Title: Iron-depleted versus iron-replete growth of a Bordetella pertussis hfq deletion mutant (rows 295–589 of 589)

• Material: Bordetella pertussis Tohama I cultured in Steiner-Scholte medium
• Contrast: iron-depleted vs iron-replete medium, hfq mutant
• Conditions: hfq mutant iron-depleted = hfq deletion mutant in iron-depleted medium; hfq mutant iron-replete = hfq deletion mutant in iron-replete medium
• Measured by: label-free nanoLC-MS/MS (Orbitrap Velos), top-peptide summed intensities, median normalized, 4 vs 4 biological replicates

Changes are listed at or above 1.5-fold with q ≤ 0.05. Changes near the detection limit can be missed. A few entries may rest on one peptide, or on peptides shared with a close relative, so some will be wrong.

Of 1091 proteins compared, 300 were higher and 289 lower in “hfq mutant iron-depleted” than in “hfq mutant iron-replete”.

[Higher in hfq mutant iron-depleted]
• BP0735 Exported protein	2.8×, 4/4 agree, q=0.003
• BP2280 Sulfurtransferase	2.7×, 4/4 agree, q=0.0001
• BP3699 GntR family transcriptional regulator	2.6×, 4/4 agree, q=0.0001
• tex Protein tex	2.6×, 4/4 agree, q=0.0004
• BP2328 Transferase	2.6×, 4/4 agree, q=0.01
• BP0506 Uncharacterized protein	2.6×, 4/4 agree, q=0.0002
• hldD ADP-L-glycero-D-manno-heptose-6-epimerase	2.6×, 4/4 agree, q=3e-06
• BP3223 histidine kinase	2.6×, 4/4 agree, q=0.002
• BP0777 Probable Zinc-binding dehydrogenase	2.5×, 4/4 agree, q=7e-06
• ptlC Type IV secretion system protein PtlC	2.5×, 4/4 agree, q=0.0005
• rsfS Ribosomal silencing factor RsfS	2.5×, 4/4 agree, q=2e-06
• trkA Trk system potassium uptake protein TrkA	2.5×, 4/4 agree, q=2e-05
• BP0785 Mechanosensitive channel protein	2.5×, 4/4 agree, q=0.007
• BP0813 Probable short-chain dehydrogenase	2.5×, 4/4 agree, q=0.0001
• leuA 2-isopropylmalate synthase	2.5×, 4/4 agree, q=9e-05
• smc Chromosome partition protein Smc	2.5×, 4/4 agree, q=3e-06
• BP0465 Probable aldehyde dehydrogenase	2.4×, 4/4 agree, q=1e-05
• BP3084 CobW C-terminal domain-containing protein	2.4×, 4/4 agree, q=1e-05
• bvgR Regulatory protein BvgR	2.4×, 4/4 agree, q=9e-06
• BP2233 Uncharacterized protein	2.4×, 4/4 agree, q=5e-05
• BP1722 Predicted 3'-5' exonuclease PolB-like domain-containing protein	2.4×, 4/4 agree, q=8e-06
• ugpQ Glycerophosphoryl diester phosphodiesterase	2.4×, 4/4 agree, q=3e-05
• moaC Cyclic pyranopterin monophosphate synthase	2.3×, 4/4 agree, q=2e-05
• dnaN Beta sliding clamp	2.3×, 4/4 agree, q=4e-06
• rlmE Ribosomal RNA large subunit methyltransferase E	2.3×, 4/4 agree, q=9e-05
• BP3013 Glyoxalase-like domain-containing protein	2.3×, 4/4 agree, q=0.0001
• BP1587 YicC family protein	2.3×, 4/4 agree, q=0.0007
• dcd dCTP deaminase	2.3×, 4/4 agree, q=4e-06
• ndk Nucleoside diphosphate kinase	2.3×, 4/4 agree, q=4e-06
• gshB Glutathione synthetase	2.3×, 4/4 agree, q=0.004
• BP3801 G domain-containing protein	2.3×, 4/4 agree, q=0.001
• BP2589 DNA-binding protein	2.2×, 4/4 agree, q=0.02
• BP3489 CinA C-terminal domain-containing protein	2.2×, 4/4 agree, q=1e-05
• cysM Cysteine synthase	2.2×, 4/4 agree, q=1e-06
• BP3402 Exported protein	2.2×, 4/4 agree, q=0.0004
• BP2348 Putrescine-binding periplasmic protein	2.1×, 4/4 agree, q=0.01
• odhB Dihydrolipoyllysine-residue succinyltransferase component of 2-oxoglutarate dehydrogenase complex	2.1×, 4/4 agree, q=1e-06
• BP0559 Probable aminotransferase	2.1×, 4/4 agree, q=5e-05
• dnt Dermonecrotic toxin	2.1×, 4/4 agree, q=0.0003
• BP0606 Rhodanese domain-containing protein	2.1×, 4/4 agree, q=3e-06
• fhaC Filamentous hemagglutinin transporter protein FhaC	2.1×, 4/4 agree, q=0.0001
• BP2073 PNPLA domain-containing protein	2.1×, 4/4 agree, q=0.003
• BP2093 Enoyl-CoA hydratase/isomerase-like protein	2.1×, 4/4 agree, q=0.006
• engB Probable GTP-binding protein EngB	2.1×, 4/4 agree, q=0.001
• BP0977 Protein tas	2.1×, 4/4 agree, q=0.0003
• uvrB UvrABC system protein B	2×, 4/4 agree, q=0.002
• BP1252 Exported protein	2×, 4/4 agree, q=5e-05
• BP2325 Transferase	2×, 4/4 agree, q=0.03
• pepA Probable cytosol aminopeptidase	2×, 4/4 agree, q=1e-05
• BP3581 ferredoxin--NADP(+) reductase	2×, 4/4 agree, q=5e-05
• argA Amino-acid acetyltransferase	2×, 4/4 agree, q=0.005
• dxs 1-deoxy-D-xylulose-5-phosphate synthase	2×, 4/4 agree, q=3e-05
• apaH Bis(5'-nucleosyl)-tetraphosphatase, symmetrical	2×, 4/4 agree, q=0.0001
• BP0220 Probable transcriptional regulator	2×, 4/4 agree, q=0.006
• fbp Fructose-1,6-bisphosphatase class 1	2×, 4/4 agree, q=2e-05
• ftsZ Cell division protein FtsZ	2×, 4/4 agree, q=0.0001
• argH Argininosuccinate lyase	1.9×, 4/4 agree, q=5e-05
• carB Carbamoyl phosphate synthase large chain	1.9×, 4/4 agree, q=6e-05
• ptxD Pertussis toxin subunit 4	1.9×, 4/4 agree, q=0.004
• BP2722 P-type Zn(2+) transporter	1.9×, 4/4 agree, q=0.0002
• relA GTP pyrophosphokinase	1.9×, 4/4 agree, q=0.03
• BP3685 Aminotransferase	1.9×, 4/4 agree, q=0.02
• aceE Pyruvate dehydrogenase E1 component	1.9×, 4/4 agree, q=6e-06
• BP3710 TetR-family transcriptional regulator	1.9×, 4/4 agree, q=0.004
• BP2452 UPF0246 protein BP2452	1.9×, 4/4 agree, q=0.005
• coaD Phosphopantetheine adenylyltransferase	1.9×, 4/4 agree, q=0.0008
• rpsI Small ribosomal subunit protein uS9	1.9×, 4/4 agree, q=4e-05
• accA Acetyl-coenzyme A carboxylase carboxyl transferase subunit alpha	1.9×, 4/4 agree, q=4e-06
• ftsK Cell division protein	1.9×, 4/4 agree, q=0.0002
• BP3468 Molybdenum cofactor sulfurase middle domain-containing protein	1.9×, 4/4 agree, q=0.001
• ptxC Pertussis toxin subunit 3	1.9×, 4/4 agree, q=0.002
• mreC Cell shape-determining protein MreC	1.9×, 4/4 agree, q=0.01
• rsmH Ribosomal RNA small subunit methyltransferase H	1.8×, 4/4 agree, q=9e-05
• BP1040 PhoH-like protein	1.8×, 4/4 agree, q=0.0007
• purL Phosphoribosylformylglycinamidine synthase	1.8×, 4/4 agree, q=0.003
• BP1512 CENP-V/GFA domain-containing protein	1.8×, 4/4 agree, q=0.004
• BP3452 GntR family transcriptional regulator	1.8×, 4/4 agree, q=6e-05
• def2 Peptide deformylase 2	1.8×, 4/4 agree, q=3e-05
• obg GTPase Obg	1.8×, 4/4 agree, q=0.0004
• argC N-acetyl-gamma-glutamyl-phosphate reductase	1.8×, 4/4 agree, q=0.0008
• BP1852 Glutamine-binding periplasmic protein	1.8×, 4/4 agree, q=0.0004
• glmM Phosphoglucosamine mutase	1.8×, 4/4 agree, q=3e-05
• tolB Tol-Pal system protein TolB	1.7×, 4/4 agree, q=0.009
• gltX Glutamate--tRNA ligase	1.7×, 4/4 agree, q=3e-05
• mraY Phospho-N-acetylmuramoyl-pentapeptide-transferase	1.7×, 4/4 agree, q=0.009
• recA Protein RecA	1.7×, 4/4 agree, q=9e-05
• glnA Glutamine synthetase	1.7×, 4/4 agree, q=9e-05
• folB 7,8-dihydroneopterin aldolase	1.7×, 4/4 agree, q=0.01
• greA Transcription elongation factor GreA	1.7×, 4/4 agree, q=0.009
• carA Carbamoyl phosphate synthase small chain	1.7×, 4/4 agree, q=5e-05
• clpX ATP-dependent Clp protease ATP-binding subunit ClpX	1.7×, 4/4 agree, q=0.0002
• BP1244 Pseudouridine synthase	1.7×, 4/4 agree, q=0.0002
• BP2571 Transcriptional regulatory protein	1.7×, 4/4 agree, q=0.0002
• ndh NADH dehydrogenase	1.7×, 4/4 agree, q=0.0009
• ddl D-alanine--D-alanine ligase	1.7×, 4/4 agree, q=0.002
• nnrD ADP-dependent (S)-NAD(P)H-hydrate dehydratase	1.7×, 4/4 agree, q=7e-05
• BP2715 Glutathione-dependent peroxiredoxin	1.7×, 4/4 agree, q=0.005
• nadK NAD kinase	1.7×, 4/4 agree, q=0.001
• BP0533 Probable transcriptional regulator	1.6×, 4/4 agree, q=0.009
• hemB Delta-aminolevulinic acid dehydratase	1.6×, 4/4 agree, q=0.0002
• argD1 Acetylornithine aminotransferase 1	1.6×, 4/4 agree, q=0.0004
• BP3752 Transposase and inactivated derivatives	1.6×, 4/4 agree, q=0.0007
• BP1189 Lipoprotein	1.6×, 4/4 agree, q=0.002
• BP2072 Lipoprotein	1.6×, 4/4 agree, q=8e-05
• ppsA Phosphoenolpyruvate synthase	1.6×, 4/4 agree, q=0.0003
• ompR Two component response regulator	1.6×, 4/4 agree, q=0.01
• tolQ Tol-Pal system protein TolQ	1.6×, 4/4 agree, q=0.0003
• BP3758 Intermembrane phospholipid transport system permease protein MlaE	1.6×, 4/4 agree, q=0.0008
• glnS Glutamine--tRNA ligase	1.6×, 4/4 agree, q=0.0006
• BP3002 RNB domain-containing protein	1.6×, 4/4 agree, q=0.004
• sucC Succinate--CoA ligase [ADP-forming] subunit beta	1.6×, 4/4 agree, q=0.003
• gatA Glutamyl-tRNA(Gln) amidotransferase subunit A	1.6×, 4/4 agree, q=9e-05
• trxB Thioredoxin reductase	1.6×, 4/4 agree, q=0.0009
• tmk Thymidylate kinase	1.6×, 4/4 agree, q=0.0005
• BP2927 Integral membrane protein	1.6×, 4/4 agree, q=0.001
• trpC Indole-3-glycerol phosphate synthase	1.6×, 4/4 agree, q=0.003
• BP1843 Endoribonuclease L-PSP/chorismate mutase-like domain-containing protein	1.6×, 4/4 agree, q=0.0001
• BP3827 Exported protein	1.6×, 4/4 agree, q=0.0006
• BP0906 Peptidase	1.6×, 4/4 agree, q=0.001
• BP1362 Amino-acid ABC transporter, ATP-binding protein	1.6×, 4/4 agree, q=0.01
• ftsH ATP-dependent zinc metalloprotease FtsH	1.6×, 4/4 agree, q=0.0007
• tcfA Tracheal colonization factor	1.6×, 4/4 agree, q=0.002
• fabI Enoyl-[acyl-carrier-protein] reductase [NADH]	1.6×, 4/4 agree, q=0.001
• BP2652 Exported protein	1.6×, 4/4 agree, q=0.005
• secD Protein translocase subunit SecD	1.6×, 4/4 agree, q=9e-05
• rplY Large ribosomal subunit protein bL25	1.6×, 4/4 agree, q=0.0004
• BP1563 Chromate reductase	1.5×, 4/4 agree, q=0.0001
• BP0241 AAA+ ATPase domain-containing protein	1.5×, 4/4 agree, q=0.04
• murE Multifunctional fusion protein	1.5×, 4/4 agree, q=0.0003
• BP2703 Putative NAD(P)H nitroreductase	1.5×, 4/4 agree, q=0.04
• arsC Arsenate reductase	1.5×, 4/4 agree, q=0.0003
• BP3870 Probable aminotransferase	1.5×, 4/4 agree, q=0.0009
• BP0385 Exported protein	1.5×, 4/4 agree, q=0.001
• dapB 4-hydroxy-tetrahydrodipicolinate reductase	1.5×, 4/4 agree, q=0.003
• odhA 2-oxoglutarate dehydrogenase E1 component	1.5×, 4/4 agree, q=0.005

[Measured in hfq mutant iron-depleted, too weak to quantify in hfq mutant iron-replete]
• queF NADPH-dependent 7-cyano-7-deazaguanine reductase	4/4 replicates
• BP3727 Glycosyl transferases	4/4 replicates
• radA DNA repair protein RadA	4/4 replicates
• BP0625 Probable acyl-CoA dehydrogenase	4/4 replicates
• scpA Segregation and condensation protein A	4/4 replicates
• BP2226 Anti-sigma factor antagonist	4/4 replicates
• BP2994 Possible membrane protein	4/4 replicates
• rdgC Recombination-associated protein RdgC	4/4 replicates
• BP2071 Molybdenum-binding protein	4/4 replicates
• coq7 3-demethoxyubiquinol 3-hydroxylase	4/4 replicates
• uppS Isoprenyl transferase	4/4 replicates
• BP0177 Lipoprotein	4/4 replicates
• trmB tRNA (guanine-N(7)-)-methyltransferase	4/4 replicates
• ptsI Phosphoenolpyruvate-protein phosphotransferase	4/4 replicates
• coaX Type III pantothenate kinase	4/4 replicates
• BP1864 Exported protein	4/4 replicates
• darP Dual-action ribosomal maturation protein DarP	4/4 replicates
• BP0075 Probable glutathione S-transferase	4/4 replicates

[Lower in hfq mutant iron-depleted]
• fahA fumarylacetoacetase	2.7×, 4/4 agree, q=5e-05
• acnA Aconitate hydratase	2.7×, 4/4 agree, q=4e-07
• uvrD DNA 3'-5' helicase	2.7×, 4/4 agree, q=0.0001
• atpH ATP synthase subunit delta	2.7×, 4/4 agree, q=4e-05
• BP1613 Probable LysR-family transcriptional regulator	2.6×, 4/4 agree, q=1e-05
• BP2017 Haloacid-type dehydrogenase	2.6×, 4/4 agree, q=0.003
• metG Methionine--tRNA ligase	2.6×, 4/4 agree, q=1e-06
• BP3159 Extracellular solute-binding protein	2.5×, 4/4 agree, q=0.01
• BP2418 ABC transport protein, substrate-binding component	2.5×, 4/4 agree, q=0.002
• ribH 6,7-dimethyl-8-ribityllumazine synthase	2.5×, 4/4 agree, q=0.009
• bplD UDP-N-acetylglucosamine 2-epimerase	2.5×, 4/4 agree, q=0.0002
• BP2336 Probable Fe(2+)-trafficking protein	2.5×, 4/4 agree, q=0.0001
• spoT Guanosine-3',5'-bis(Diphosphate) 3'-pyrophosphohydrolase	2.5×, 4/4 agree, q=2e-06
• BP3568 Exported protein	2.5×, 4/4 agree, q=2e-05
• BP1758 Probable fatty acid desaturase	2.5×, 4/4 agree, q=0.001
• BP2535 Exported protein	2.4×, 4/4 agree, q=7e-06
• rpsK Small ribosomal subunit protein uS11	2.4×, 4/4 agree, q=4e-06
• BP2693 Glutathione hydrolase proenzyme	2.4×, 4/4 agree, q=3e-05
• rbfA Ribosome-binding factor A	2.4×, 4/4 agree, q=0.0002
• trxA Thioredoxin	2.4×, 4/4 agree, q=0.0001
• fhaS Adhesin	2.3×, 4/4 agree, q=0.02
• ilvD1 Dihydroxy-acid dehydratase 1	2.3×, 4/4 agree, q=2e-06
• BP3744 Cytochrome c oxidase subunit 2	2.2×, 4/4 agree, q=4e-06
• pheS Phenylalanine--tRNA ligase alpha subunit	2.2×, 4/4 agree, q=1e-06
• BP1315 Universal stress family protein	2.2×, 4/4 agree, q=1e-05
• BP3571 branched-chain-amino-acid transaminase	2.2×, 4/4 agree, q=8e-05
• rlmD 23S rRNA (uracil(1939)-C(5))-methyltransferase RlmD	2.2×, 4/4 agree, q=0.001
• sodB Superoxide dismutase [Fe]	2.2×, 4/4 agree, q=3e-05
• BP3862 Extracellular solute-binding protein	2.2×, 4/4 agree, q=0.004
• corC Magnesium and cobalt efflux protein CorC	2.2×, 4/4 agree, q=2e-05
• ugpB sn-glycerol-3-phosphate-binding periplasmic protein UgpB	2.2×, 4/4 agree, q=7e-06
• BP1358 Exported protein	2.2×, 4/4 agree, q=0.0002
• rplI Large ribosomal subunit protein bL9	2.1×, 4/4 agree, q=7e-06
• fabH Beta-ketoacyl-[acyl-carrier-protein] synthase III	2.1×, 4/4 agree, q=1e-05
• BP1204 TIM-barrel domain-containing protein	2.1×, 4/4 agree, q=2e-05
• BP2757 Cold shock-like protein CspA	2.1×, 4/4 agree, q=0.005
• nadE Glutamine-dependent NAD(+) synthetase	2.1×, 4/4 agree, q=0.0001
• gltB Glutamate synthase [NADPH] large chain	2.1×, 4/4 agree, q=0.0002
• rpsJ Small ribosomal subunit protein uS10	2.1×, 4/4 agree, q=5e-05
• BP3828 Amino acid ABC transporter ATP-binding protein	2.1×, 4/4 agree, q=6e-06
• yidC Membrane protein insertase YidC	2.1×, 4/4 agree, q=9e-06
• gyrB DNA gyrase subunit B	2.1×, 4/4 agree, q=5e-06
• BP3066 Methylenetetrahydrofolate reductase	2×, 4/4 agree, q=5e-05
• gcvH Glycine cleavage system H protein	2×, 4/4 agree, q=0.0002
• cyoA Ubiquinol oxidase subunit 2	2×, 4/4 agree, q=2e-05
• ascD CDP-6-deoxy-L-threo-D-glycero-4-hexulose-3-dehy drase reductase	2×, 4/4 agree, q=0.0002
• glmU Bifunctional protein GlmU	2×, 4/4 agree, q=7e-05
• panD Aspartate 1-decarboxylase	2×, 4/4 agree, q=4e-06
• BP2977 N-acetyltransferase domain-containing protein	2×, 4/4 agree, q=0.007
• BP1601 Quercetin 2,3-dioxygenase	2×, 4/4 agree, q=0.001
• BP2066 Exported protein	2×, 4/4 agree, q=0.004
• hslO 33 kDa chaperonin	1.9×, 4/4 agree, q=0.0001
• BP2213 GatB/YqeY domain-containing protein	1.9×, 4/4 agree, q=9e-06
• BP1091 Probable two-component response regulator	1.9×, 4/4 agree, q=0.02
• BP2644 Glycerol-3-phosphate dehydrogenase	1.9×, 4/4 agree, q=0.01
• BP3831 ABC transporter periplasmic amino acid-binding protein	1.9×, 4/4 agree, q=0.0001
• BP0250 Exported protein	1.9×, 4/4 agree, q=2e-05
• ppiD Periplasmic chaperone PpiD	1.9×, 4/4 agree, q=2e-05
• bplC Lipopolysaccharide biosynthesis protein	1.9×, 4/4 agree, q=0.0004
• mraZ Transcriptional regulator MraZ	1.9×, 4/4 agree, q=0.0005
• BP1305 Formyl-CoA transferase	1.9×, 4/4 agree, q=0.0001
• BP2068 Exported protein	1.9×, 4/4 agree, q=0.0005
• rplL Large ribosomal subunit protein bL12	1.9×, 4/4 agree, q=0.004
• tatB Sec-independent protein translocase protein TatB	1.8×, 4/4 agree, q=0.0002
• uvrA2 UvrABC system protein A	1.8×, 4/4 agree, q=0.0002
• tal Transaldolase	1.8×, 4/4 agree, q=3e-05
• BP0301 ABC transporter substrate binding protein	1.8×, 4/4 agree, q=0.0001
• BP2012 DUF2863 family protein	1.8×, 4/4 agree, q=0.0006
• BP2616 ABC transport protein, periplasmic component	1.8×, 4/4 agree, q=0.01
• dapA 4-hydroxy-tetrahydrodipicolinate synthase	1.8×, 4/4 agree, q=4e-05
• BP0502 Integrase	1.8×, 4/4 agree, q=0.0003
• BP2397 Glutathione import ATP-binding protein GsiA	1.8×, 4/4 agree, q=4e-05
• glnH Glutamine-binding periplasmic protein	1.8×, 4/4 agree, q=0.004
• acpP Acyl carrier protein	1.8×, 4/4 agree, q=0.02
• aroC Chorismate synthase	1.7×, 4/4 agree, q=0.0002
• ggt Glutathione hydrolase proenzyme	1.7×, 4/4 agree, q=0.0008
• groES Co-chaperonin GroES	1.7×, 4/4 agree, q=0.005
• lpxD UDP-3-O-acylglucosamine N-acyltransferase	1.7×, 4/4 agree, q=0.0001
• fhaB Filamentous hemagglutinin	1.7×, 4/4 agree, q=8e-05
• pykA Pyruvate kinase	1.7×, 4/4 agree, q=5e-05
• BP2802 Exported protein	1.7×, 4/4 agree, q=0.007
• BP0334 Exported protein	1.7×, 4/4 agree, q=0.007
• modB Molybdate-binding periplasmic protein	1.7×, 4/4 agree, q=0.003
• ilvH Acetolactate synthase small subunit	1.7×, 4/4 agree, q=0.0007
• valS Valine--tRNA ligase	1.7×, 4/4 agree, q=5e-05
• BP3116 site-specific DNA-methyltransferase (adenine-specific)	1.7×, 4/4 agree, q=0.0005
• gltA Citrate synthase	1.7×, 4/4 agree, q=4e-05
• metH Methionine synthase	1.7×, 4/4 agree, q=0.0002
• BP2395 Glutathione transport system permease protein GsiC	1.7×, 4/4 agree, q=0.0009
• BP3321 Amidase	1.6×, 4/4 agree, q=0.0002
• nagZ Beta-hexosaminidase	1.6×, 4/4 agree, q=0.03
• BP1535 Thiamine-pyrophosphate-requiring enzyme	1.6×, 4/4 agree, q=0.0001
• BP0840 Outer membrane porin protein BP0840	1.6×, 4/4 agree, q=0.001
• gloB Hydroxyacylglutathione hydrolase	1.6×, 4/4 agree, q=0.0002
• BP0561 Exported protein	1.6×, 4/4 agree, q=0.0002
• BP3130 Cyclase	1.6×, 4/4 agree, q=0.004
• rplW Large ribosomal subunit protein uL23	1.6×, 4/4 agree, q=0.001
• typA Large ribosomal subunit assembly factor BipA	1.6×, 4/4 agree, q=0.002
• ompA Outer membrane protein A	1.6×, 4/4 agree, q=0.0002
• BP1092 histidine kinase	1.6×, 4/4 agree, q=0.003
• BP2059 Thiolase	1.6×, 4/4 agree, q=0.002
• ppk Polyphosphate kinase	1.6×, 4/4 agree, q=0.04
• rnr Ribonuclease R	1.6×, 4/4 agree, q=0.003
• bamA Outer membrane protein assembly factor BamA	1.6×, 4/4 agree, q=0.0005
• htpG Chaperone protein HtpG	1.6×, 4/4 agree, q=0.003
• ftsY Signal recognition particle receptor FtsY	1.5×, 4/4 agree, q=0.001
• hmgcL hydroxymethylglutaryl-CoA lyase	1.5×, 4/4 agree, q=0.002
• nuoG NADH-quinone oxidoreductase	1.5×, 4/4 agree, q=0.0005
• BP2841 Short-chain dehydrogenase	1.5×, 4/4 agree, q=0.009
• rpmB Large ribosomal subunit protein bL28	1.5×, 4/4 agree, q=0.002
• nrdB Ribonucleoside-diphosphate reductase subunit beta	1.5×, 4/4 agree, q=0.0002
• upp Uracil phosphoribosyltransferase	1.5×, 4/4 agree, q=0.007
• BP2398 Isoaspartyl peptidase	1.5×, 4/4 agree, q=0.006
• BP3823 DUF3460 family protein	1.5×, 4/4 agree, q=0.001
• BP3760 Lipoprotein	1.5×, 4/4 agree, q=0.0003
• BP2125A Exported protein	1.5×, 4/4 agree, q=0.001
• gcdH glutaryl-CoA dehydrogenase (ETF)	1.5×, 4/4 agree, q=0.01
• dps DNA-binding protein	1.5×, 4/4 agree, q=0.004
• BP1445 Probable acyl-CoA dehydrogenase	1.5×, 4/4 agree, q=0.007

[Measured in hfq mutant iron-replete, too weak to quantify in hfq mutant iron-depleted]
• BP1058 Membrane protein	4/4 replicates
• BP3573 Branched-chain amino acid transport permease	4/4 replicates
• BP1471 Molecular chaperone	4/4 replicates
• kynA Tryptophan 2,3-dioxygenase	4/4 replicates
• fabD Malonyl CoA-acyl carrier protein transacylase	4/4 replicates
• glcD Glycolate oxidase subunit	4/4 replicates
• BP0398 Membrane protein	4/4 replicates
• hemE Uroporphyrinogen decarboxylase	4/4 replicates
• BP0776 Probable GntR-family transcriptional regulator	4/4 replicates
• dadX Alanine racemase	4/4 replicates
• BP0354 Probable ornithine cyclodeaminase	4/4 replicates
• ispG 4-hydroxy-3-methylbut-2-en-1-yl diphosphate synthase (flavodoxin)	4/4 replicates
• prfA Peptide chain release factor 1	4/4 replicates
• BP3865 Response regulator protein	4/4 replicates
• BP0198 GntR-family transcriptional regulator	4/4 replicates
• BP0442 Metallo-beta-lactamase family protein	4/4 replicates
• BP2039 Amidase	4/4 replicates
• BP3511 Uncharacterized protein	4/4 replicates
• BP3237 Binding-protein-dependent transport protein (Periplasmic)	4/4 replicates
• tviD N-terminal region of capsular polysaccharide biosynthesis protein (Partial)	4/4 replicates
• BP2341 Conserved hypothetical lipoprotein	4/4 replicates
• rimI [Ribosomal protein bS18]-alanine N-acetyltransferase	4/4 replicates
• BP1924 Probable TetR-family transcriptional regulator	4/4 replicates